**Rattus norvegicus Eps15l1 (Epidermal growth factor receptor substrate 15-like 1)**

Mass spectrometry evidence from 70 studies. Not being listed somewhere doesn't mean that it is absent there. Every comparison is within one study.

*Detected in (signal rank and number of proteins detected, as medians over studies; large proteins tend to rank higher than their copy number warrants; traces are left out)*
- neurointermediate lobe of pituitary; rank 420 of 7400 (2 studies, 230 to 610)
- visual cortex; rank 240 of 1900 (1 study)
- NR8383 cells; rank 480 of 6000 (1 study)
- medial prefrontal cortex; rank 720 of 4500 (1 study)
- kidney; rank 1000 of 7300 (3 studies, 630 to 2200)
- medial amygdala; rank 920 of 4500 (1 study)
- hippocampus; rank 930 of 4400 (9 studies, middle half 650 to 990)
- primitive heart tube; rank 1200 of 7100 (1 study)
- heart primordium; rank 1200 of 7200 (1 study)
- INS-1E cells; rank 1200 of 6300 (2 studies, 530 to 1800)
- bone marrow mesenchymal stromal cells; rank 1300 of 7300 (1 study)
- spinal cord; rank 1200 of 6700 (2 studies, 680 to 1800)
- cerebellum molecular layer; rank 1100 of 5100 (1 study)
- cortical neurons; rank 860 of 3300 (2 studies, 840 to 890)
- neocortex; rank 870 of 3300 (1 study)
- cerebellar white matter; rank 1100 of 4900 (1 study)
- nucleus accumbens; rank 1200 of 5900 (2 studies, 760 to 1600)
- cardiac fibroblasts; rank 870 of 2800 (1 study)
- Sertoli cells; rank 1100 of 4400 (1 study)
- cardiomyocytes; rank 1100 of 4000 (3 studies, 980 to 1500)
- left atrium; rank 1300 of 5600 (1 study)
- right atrium; rank 1400 of 5700 (1 study)
- thymus; rank 1100 of 3800 (1 study)
- brain; rank 1200 of 3600 (4 studies, 680 to 1400)
- astrocytes; rank 1200 of 3700 (1 study)
- cerebral cortex; rank 1200 of 3900 (1 study)
- INS-1 cells; rank 1400 of 5000 (1 study)
- atrial cardiomyocytes; rank 1300 of 4400 (1 study)
- frontal cortex; rank 1600 of 5800 (2 studies, 1100 to 2000)
- trigeminal ganglion; rank 1500 of 4800 (1 study)
- left ventricle; rank 1600 of 5400 (1 study)
- glomerulus; rank 1700 of 6200 (1 study)
- oligodendrocyte precursor cells; rank 1300 of 3400 (1 study)
- cultured neuronal cells; rank 1800 of 6300 (1 study)
- RCS cells; rank 1300 of 3400 (1 study)
- heart; rank 1600 of 4600 (5 studies, 1000 to 2200)
- lung; rank 2000 of 7600 (2 studies, 1900 to 2100)
- spermatocytes; rank 1600 of 4300 (1 study)
- PC12 cells; rank 1500 of 3900 (1 study)
- right ventricle; rank 1700 of 5300 (1 study)
- prostate; rank 1500 of 3900 (1 study)
- spermatids; rank 1700 of 4200 (1 study)
- spinal dorsal horn; rank 1100 of 1700 (1 study)
- kidney tubules; rank 2400 of 5900 (1 study)
- liver; rank 1900 of 3900 (6 studies, 1700 to 2700)
- submandibular gland; rank 2200 of 4700 (1 study)
- ovary; rank 1600 of 2400 (1 study)
- skeletal muscle; rank 2100 of 3400 (1 study)
- heart left ventricle; rank 2200 of 3400 (3 studies, 2100 to 2700)
- testis; rank 2900 of 5600 (1 study)
- R28 cells; rank 2600 of 4200 (1 study)

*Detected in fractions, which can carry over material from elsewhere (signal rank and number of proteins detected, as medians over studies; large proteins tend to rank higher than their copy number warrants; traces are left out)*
- INS-1E cells, nucleus; rank 710 of 9300 (1 study)
- hippocampus, synaptosomes; rank 510 of 1800 (1 study)
- hippocampus, synaptoneurosomes; rank 750 of 3800 (1 study)
- frontal cortex, synaptosomes; rank 1100 of 6700 (1 study)
- INS-1E cells, cytoplasm; rank 2000 of 6800 (1 study)
- INS-1E cells, membranes; rank 2500 of 9300 (1 study)

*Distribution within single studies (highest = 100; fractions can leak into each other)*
- fractions of INS-1E cells: nucleus 100, whole 21, cytoplasm 17, membranes 12

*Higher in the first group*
- membrane-enriched fraction of rat L6 myoblast cell line differentiated into myotubes | 3 days of differentiation vs undifferentiated myoblasts | 1.7x (n=3)
- membrane-enriched fraction of rat L6 myoblast cell line differentiated into myotubes | 7-day myotubes vs undifferentiated myoblasts | 1.5x (n=3)

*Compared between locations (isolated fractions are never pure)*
- Rattus norvegicus INS-1E cells | cytoplasm vs total lysate | 1.7x lower (n=3)
- Rattus norvegicus INS-1E cells | membrane fraction vs total lysate | 2.1x lower (n=3)
- Rattus norvegicus INS-1E cells | nucleus vs total lysate | 4.5x higher (n=3)
- Rattus norvegicus | testis vs kidney | 1.6x lower (n=4)

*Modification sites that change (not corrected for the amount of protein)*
- S253 phosphorylation (D3ZJR1): differentiated rat L6 myotubes | hyperosmotic stress vs untreated | 2.3x lower (n=3)
- S255 phosphorylation (D3ZJR1): differentiated rat L6 myotubes | hyperosmotic stress vs untreated | 2.2x lower (n=3)
- S377 phosphorylation (D3ZJR1): differentiated rat L6 myotubes | hyperosmotic stress vs untreated | 4.8x higher (n=3)
- T239 phosphorylation (D3ZJR1): differentiated rat L6 myotubes | heat stress vs untreated | 5.5x lower (n=4)